Title: Uncharacterized membrane protein YML131W (YML131W), Saccharomyces cerevisiae

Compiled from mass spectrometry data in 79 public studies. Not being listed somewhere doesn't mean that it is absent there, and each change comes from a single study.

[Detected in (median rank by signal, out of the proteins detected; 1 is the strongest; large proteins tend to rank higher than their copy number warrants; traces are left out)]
- cultured cells; #1000 of 3200 (68 studies, middle half 680 to 1500)
- colonies; #900 of 2500 (1 study)
- meiotic cells; #1400 of 2600 (1 study)

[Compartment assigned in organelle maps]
- cytosol (UniProt gives membrane); yeast cells

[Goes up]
- tunicamycin (4 h) vs untreated — wild-type Saccharomyces cerevisiae cells grown in SCD medium — 5× (n=4)
- tunicamycin (4 h) vs untreated, in rpn4 deletion cells — wild-type Saccharomyces cerevisiae cells grown in SCD medium — 2.4× (n=4)
- 42 °C for 30 min then recovery at 25 °C vs 25 °C — soluble fraction of Saccharomyces cerevisiae cultures — 1.9× (n=3)
- ups1Δ vs wild type — Saccharomyces cerevisiae cells grown in synthetic complete glucose medium — 3.1× (n=4)
- H2O2 (0.4 mM, 1 h) vs unstressed, wild-type strain — Saccharomyces cerevisiae wild-type BY4742 cells grown in SCD medium — 4.3× (n=4)
- H2O2 (0.4 mM, 1 h) vs unstressed, eIF4G1-only strain — Saccharomyces cerevisiae homogenic eIF4G1-only strain cells grown in SCD medium — quantified only in 4G1h H2O2 (n=4)
- H2O2 (0.4 mM, 1 h) vs unstressed, eIF4G2-only strain — Saccharomyces cerevisiae homogenic eIF4G2-only strain cells grown in SCD medium — 4× (n=3)
- 2 h glycerol at 37°C vs glucose, wild type — Saccharomyces cerevisiae BY4741 cells — 3.7× (n=4)
- desiccated and rehydrated soluble fraction vs total lysate — clarified lysate of Saccharomyces cerevisiae BY4742 cells from log-phase culture — 2× (n=3)
- ethanol vs glucose as carbon source, wild type — Saccharomyces cerevisiae cells — 3.7× (n=4)

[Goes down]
- nitrogen limitation (C/N 30) vs carbon limitation — Saccharomyces cerevisiae chemostat cultures at dilution rate 0.2 per hour — 1.4× (n=2)
- two-compartment scale-down system with glucose gradients vs single well-mixed chemostat — glucose-limited chemostat cultures of Saccharomyces cerevisiae CEN.PK113-7D — 1.8× (n=18)
- 2 h recovery vs YPE growth, wild type — Saccharomyces cerevisiae cells — 1.7× (n=3)
- oleate vs glucose as carbon source — whole cells of Saccharomyces cerevisiae strain BY4741 — 1.6× (n=4)
- 37 °C vs 23 °C in wild type — mitochondria isolated from Saccharomyces cerevisiae YPH499 cells — 1.6× (n=4)

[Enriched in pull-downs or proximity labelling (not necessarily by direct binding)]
- HA-PUB1 WT pull-down vs background control pull-down — anti-HA pull-downs from Saccharomyces cerevisiae cell lysates — 4.2× (n=5)
- HA-PUB1 mutant N pull-down vs background control pull-down — anti-HA pull-downs from Saccharomyces cerevisiae cell lysates — 7.6× (n=5)
- His-Hsp90-Bpa pull-down vs untagged strain pull-down — cobalt-affinity pull-downs from UV-irradiated Saccharomyces cerevisiae W303 cells — quantified only in Hsp90-Bpa (n=3)
- Phb2-FLAG pull-down vs untagged wild-type control, LDS elution — anti-FLAG pull-downs from lysed mitochondria of Saccharomyces cerevisiae — quantified only in Phb2-FLAG (n=3)